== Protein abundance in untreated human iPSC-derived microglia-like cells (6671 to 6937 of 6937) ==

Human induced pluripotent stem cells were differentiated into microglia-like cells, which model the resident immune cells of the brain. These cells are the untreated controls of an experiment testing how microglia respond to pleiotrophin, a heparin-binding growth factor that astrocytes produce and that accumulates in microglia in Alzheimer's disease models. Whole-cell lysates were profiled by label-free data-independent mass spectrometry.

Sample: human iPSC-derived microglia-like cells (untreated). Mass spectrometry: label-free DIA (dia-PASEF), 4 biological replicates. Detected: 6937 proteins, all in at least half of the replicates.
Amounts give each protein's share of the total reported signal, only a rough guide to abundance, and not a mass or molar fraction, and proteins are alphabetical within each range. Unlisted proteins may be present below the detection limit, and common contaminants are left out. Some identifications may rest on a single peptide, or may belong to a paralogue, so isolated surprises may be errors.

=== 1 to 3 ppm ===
symbol	protein name
AAGAB	Alpha- and gamma-adaptin-binding protein p34
ABHD2	Monoacylglycerol lipase ABHD2
ADSS1	Adenylosuccinate synthetase isozyme 1
AGTPBP1	Cytosolic carboxypeptidase 1
AKNA	Microtubule organization protein AKNA
ALG10/ALG10B	Dol-P-Glc:Glc(2)Man(9)GlcNAc(2)-PP-Dol alpha-1,2-glucosyltransferase
ALKBH1	Nucleic acid dioxygenase ALKBH1
ALKBH8	tRNA (carboxymethyluridine(34)-5-O)-methyltransferase ALKBH8
ANK1	Ankyrin-1
ANTKMT	Adenine nucleotide translocase lysine N-methyltransferase
APBA2	Amyloid-beta A4 precursor protein-binding family A member 2
AREL1	Apoptosis-resistant E3 ubiquitin protein ligase 1
ARHGAP11A	Rho GTPase-activating protein 11A
ARID5A	AT-rich interactive domain-containing protein 5A
ASPHD2	Aspartate beta-hydroxylase domain-containing protein 2
ATG2A	Autophagy-related protein 2 homolog A
ATXN1	Ataxin-1
BAD	Bcl2-associated agonist of cell death
BLOC1S4	Biogenesis of lysosome-related organelles complex 1 subunit 4
BRD9	Bromodomain-containing protein 9
C16orf87	UPF0547 protein C16orf87
C1orf162	Transmembrane protein C1orf162
C2orf49	Ashwin
C2orf69	Mitochondrial protein C2orf69
CABIN1	Calcineurin-binding protein cabin-1
CAMSAP1	Calmodulin-regulated spectrin-associated protein 1
CARMIL1	F-actin-uncapping protein LRRC16A
CASP2	Caspase-2
CCDC134	Coiled-coil domain-containing protein 134
CCNDBP1	Cyclin-D1-binding protein 1
CCR5	C-C chemokine receptor type 5
CCR6	C-C chemokine receptor type 6
CD38	ADP-ribosyl cyclase/cyclic ADP-ribose hydrolase 1
CDH13	Cadherin-13
CDK5RAP2	CDK5 regulatory subunit-associated protein 2
CDKN1B	Cyclin-dependent kinase inhibitor 1B
CDPF1	Cysteine-rich DPF motif domain-containing protein 1
CEACAM1	Cell adhesion molecule CEACAM1
CEP250	Centrosome-associated protein CEP250
CEP76	Centrosomal protein of 76 kDa
CHST12	Carbohydrate sulfotransferase 12
CNIH4	Protein cornichon homolog 4
COMMD8	COMM domain-containing protein 8
CPEB3	Cytoplasmic polyadenylation element-binding protein 3
CREBRF	CREB3 regulatory factor
CSGALNACT2	Chondroitin sulfate N-acetylgalactosaminyltransferase 2
CSNK1G2	Casein kinase I isoform gamma-2
CSTF2	Cleavage stimulation factor subunit 2
CTH	Cystathionine gamma-lyase
CXCR4	C-X-C chemokine receptor type 4
DENND5A	DENN domain-containing protein 5A
DHX32	Putative pre-mRNA-splicing factor ATP-dependent RNA helicase DHX32
DPH5	Diphthine methyl ester synthase
DSE	Dermatan-sulfate epimerase
EAF1	ELL-associated factor 1
ECHDC2	Enoyl-CoA hydratase domain-containing protein 2, mitochondrial
EFCAB14	EF-hand calcium-binding domain-containing protein 14
EFEMP2	EGF-containing fibulin-like extracellular matrix protein 2
EPB41L5	Band 4.1-like protein 5
ERI1	3'-5' exoribonuclease 1
ERO1B	ERO1-like protein beta
EZH1	Histone-lysine N-methyltransferase EZH1
FADD	FAS-associated death domain protein
FAM8A1	Protein FAM8A1
FBXL4	F-box/LRR-repeat protein 4
FBXL6	F-box/LRR-repeat protein 6
FBXO44	F-box only protein 44
FKBP14	Peptidyl-prolyl cis-trans isomerase FKBP14
FKBP7	Peptidyl-prolyl cis-trans isomerase FKBP7
FOXJ3	Forkhead box protein J3
FOXP1	Forkhead box protein P1
GAPT	Protein GAPT
GATAD1	GATA zinc finger domain-containing protein 1
GNAO1	Guanine nucleotide-binding protein G(o) subunit alpha
GOLGA5	Golgin subfamily A member 5
GOLT1B	Vesicle transport protein GOT1B
GPC4	Glypican-4
GPR155	Lysosomal cholesterol signaling protein
GPR180	Integral membrane protein GPR180
GPR82	Probable G-protein coupled receptor 82
GRAMD2B	GRAM domain-containing protein 2B
GTF3C6	General transcription factor 3C polypeptide 6
GTPBP2	GTP-binding protein 2
HAUS3	HAUS augmin-like complex subunit 3
HEXIM2	Protein HEXIM2
IDNK	Probable gluconokinase
IFIT3	Interferon-induced protein with tetratricopeptide repeats 3
IL13RA1	Interleukin-13 receptor subunit alpha-1
IL21R	Interleukin-21 receptor
INO80E	INO80 complex subunit E
INPP1	Inositol polyphosphate 1-phosphatase
ISG20	Interferon-stimulated gene 20 kDa protein
ITGB3	Integrin beta-3
JADE2	E3 ubiquitin-protein ligase Jade-2
KANSL3	KAT8 regulatory NSL complex subunit 3
KATNBL1	KATNB1-like protein 1
KCTD17	BTB/POZ domain-containing protein KCTD17
KCTD7	BTB/POZ domain-containing protein KCTD7
KIF15	Kinesin-like protein KIF15
KIF21A	Kinesin-like protein KIF21A
KIF21B	Kinesin-like protein KIF21B
KLHL18	Kelch-like protein 18
KXD1	KxDL motif-containing protein 1
LAGE3	EKC/KEOPS complex subunit LAGE3
LAT2	Linker for activation of T-cells family member 2
LIN9	Protein lin-9 homolog
LIPT1	Lipoyl amidotransferase LIPT1, mitochondrial
LITAF	Lipopolysaccharide-induced tumor necrosis factor-alpha factor
LOXL2	Lysyl oxidase homolog 2
MAD2L2	Mitotic spindle assembly checkpoint protein MAD2B
MAP3K8	Mitogen-activated protein kinase kinase kinase 8
MAP4K3	Mitogen-activated protein kinase kinase kinase kinase 3
MCC	Colorectal mutant cancer protein
MDC1	Mediator of DNA damage checkpoint protein 1
MLX	Max-like protein X
N4BP2L2	NEDD4-binding protein 2-like 2
NARF	Nuclear prelamin A recognition factor
NCAPG2	Condensin-2 complex subunit G2
NCOA4	Nuclear receptor coactivator 4
NEK4	Serine/threonine-protein kinase Nek4
NEPRO	Nucleolus and neural progenitor protein
NFATC3	Nuclear factor of activated T-cells, cytoplasmic 3
NFRKB	Nuclear factor related to kappa-B-binding protein
NFYA	Nuclear transcription factor Y subunit alpha
NIPA2	Magnesium transporter NIPA2
NKIRAS1	NF-kappa-B inhibitor-interacting Ras-like protein 1
NME4	Nucleoside diphosphate kinase, mitochondrial
NOL10	Nucleolar protein 10
NTHL1	Endonuclease III-like protein 1
NUCB2	Nucleobindin-2
NUS1	Dehydrodolichyl diphosphate synthase complex subunit NUS1
OGFOD2	2-oxoglutarate and iron-dependent oxygenase domain-containing protein 2
OSBPL7	Oxysterol-binding protein-related protein 7
P2RY8	S-geranylgeranyl-glutathione receptor P2RY8
PARD6B	Partitioning defective 6 homolog beta
PDGFC	Platelet-derived growth factor C
PDLIM2	PDZ and LIM domain protein 2
PDZD8	PDZ domain-containing protein 8
PEX19	Peroxisomal biogenesis factor 19
PHF21A	PHD finger protein 21A
PI4K2B	Phosphatidylinositol 4-kinase type 2-beta
PICK1	PRKCA-binding protein
PIGV	GPI alpha-1,6-mannosyltransferase 2
PIH1D1	PIH1 domain-containing protein 1
PLA2G12B	Group XIIB secretory phospholipase A2-like protein
PLEKHG3	Pleckstrin homology domain-containing family G member 3
PNPLA2	Patatin-like phospholipase domain-containing protein 2
POLM	DNA-directed DNA/RNA polymerase mu
POLRMT	DNA-directed RNA polymerase, mitochondrial
POSTN	Periostin
PPP1R2/PPP1R2B	Protein phosphatase inhibitor 2
PRELP	Prolargin
PREX2	Phosphatidylinositol 3,4,5-trisphosphate-dependent Rac exchanger 2 protein
PRKAB2	5'-AMP-activated protein kinase subunit beta-2
PRKCZ	Protein kinase C zeta type
PRKRIP1	PRKR-interacting protein 1
PRKX	cAMP-dependent protein kinase catalytic subunit PRKX
PSEN2	Presenilin-2
PUS7L	Pseudouridylate synthase PUS7L
RGS1	Regulator of G-protein signaling 1
RHPN2	Rhophilin-2
RLF	Zinc finger protein Rlf
RNASEH2C	Ribonuclease H2 subunit C
RNF146	E3 ubiquitin-protein ligase RNF146
RNF216	E3 ubiquitin-protein ligase RNF216
RPAIN	RPA-interacting protein
RRP36	Ribosomal RNA processing protein 36 homolog
RSBN1	Lysine-specific demethylase 9
S100A7L2	Protein S100-A7-like 2
SAMD1	Sterile alpha motif domain-containing protein 1
SARAF	Store-operated calcium entry-associated regulatory factor
SEMA4A	Semaphorin-4A
SEPTIN8	Septin-8
SERAC1	Protein SERAC1
SETD2	Histone-lysine N-methyltransferase SETD2
SFT2D3	Vesicle transport protein SFT2C
SGSM3	Small G protein signaling modulator 3
SH2B3	SH2B adapter protein 3
SIGLEC1	Sialoadhesin
SIRPB2	Signal-regulatory protein beta-2
SLC2A9	Solute carrier family 2, facilitated glucose transporter member 9
SLC9A9	Sodium/hydrogen exchanger 9
SMIM11	Small integral membrane protein 11
SP2	Transcription factor Sp2
SPAG1	Sperm-associated antigen 1
SRPK1	SRSF protein kinase 1
SRSF8	Serine/arginine-rich splicing factor 8
SS18	Protein SSXT
STIMATE	Store-operated calcium entry regulator STIMATE
STK16	Serine/threonine-protein kinase 16
STK17B	Serine/threonine-protein kinase 17B
STX10	Syntaxin-10
SUZ12	Polycomb protein SUZ12
SZRD1	SUZ RNA-binding domain-containing
TAB2	TGF-beta-activated kinase 1 and MAP3K7-binding protein 2
TACC3	Transforming acidic coiled-coil-containing protein 3
TASOR2	Protein TASOR 2
TEX30	Testis-expressed protein 30
TGFBR2	TGF-beta receptor type-2
TMEM128	Transmembrane protein 128
TMEM138	Transmembrane protein 138
TMEM143	Transmembrane protein 143
TMEM219	Insulin-like growth factor-binding protein 3 receptor
TNRC6B	Trinucleotide repeat-containing gene 6B protein
TRAF7	E3 ubiquitin-protein ligase TRAF7
TRIM11	E3 ubiquitin-protein ligase TRIM11
TRIM44	Tripartite motif-containing protein 44
TRPM7	Transient receptor potential cation channel subfamily M member 7
TRPS1	Zinc finger transcription factor Trps1
TRPT1	tRNA 2'-phosphotransferase 1
TSEN15	tRNA-splicing endonuclease subunit Sen15
TUBB3	Tubulin beta-3 chain
TUBGCP5	Gamma-tubulin complex component 5
UACA	Uveal autoantigen with coiled-coil domains and ankyrin repeats
UBE2B	Ubiquitin-conjugating enzyme E2 B
UBE2W	Ubiquitin-conjugating enzyme E2 W
UBN1	Ubinuclein-1
UBR3	E3 ubiquitin-protein ligase UBR3
USP12	Ubiquitin carboxyl-terminal hydrolase 12
UVSSA	UV-stimulated scaffold protein A
VAV3	Guanine nucleotide exchange factor VAV3
VPS37A	Vacuolar protein sorting-associated protein 37A
WDR89	WD repeat-containing protein 89
YEATS2	YEATS domain-containing protein 2
ZNF131	Zinc finger protein 131
ZNF280C	Zinc finger protein 280C
ZNF644	Zinc finger protein 644
ZNF830	Zinc finger protein 830
ZNHIT6	Box C/D snoRNA protein 1

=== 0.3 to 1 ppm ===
gene	protein name
ANGEL2	Protein angel homolog 2
ARV1	Protein ARV1
ASAP2	Arf-GAP with SH3 domain, ANK repeat and PH domain-containing protein 2
C19orf25	UPF0449 protein C19orf25
CEP43	Centrosomal protein 43
CHAF1B	Chromatin assembly factor 1 subunit B
CUSTOS	Protein CUSTOS
DISC1	Disrupted in schizophrenia 1 protein
GOLM1	Golgi membrane protein 1
GORASP1	Golgi reassembly-stacking protein 1
IL1RN	Interleukin-1 receptor antagonist protein
INPP4B	Inositol polyphosphate 4-phosphatase type II
IRF2BP2	Interferon regulatory factor 2-binding protein 2
KDELR1	ER lumen protein-retaining receptor 1
LMO4	LIM domain transcription factor LMO4
LRP10	Low-density lipoprotein receptor-related protein 10
MAFF	Transcription factor MafF
MED31	Mediator of RNA polymerase II transcription subunit 31
PCMTD1	Protein-L-isoaspartate O-methyltransferase domain-containing protein 1
PCNX3	Pecanex-like protein 3
PDE4DIP	Myomegalin
PON3	Serum paraoxonase/lactonase 3
RCE1	CAAX prenyl protease 2
RGN	Regucalcin
RHOH	Rho-related GTP-binding protein RhoH
RNASE7	Ribonuclease 7
SRXN1	Sulfiredoxin-1
SUPT7L	STAGA complex 65 subunit gamma
TAB3	TGF-beta-activated kinase 1 and MAP3K7-binding protein 3
TFDP1	Transcription factor Dp-1
TRIAP1	TP53-regulated inhibitor of apoptosis 1
TTPAL	Alpha-tocopherol transfer protein-like
VRK2	Serine/threonine-protein kinase VRK2
WASH6P	WAS protein family homolog 6
WBP4	WW domain-binding protein 4
ZNF106	Zinc finger protein 106

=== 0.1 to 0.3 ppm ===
symbol	description
CAMLG	Guided entry of tail-anchored proteins factor CAMLG
TOMM7	Mitochondrial import receptor subunit TOM7 homolog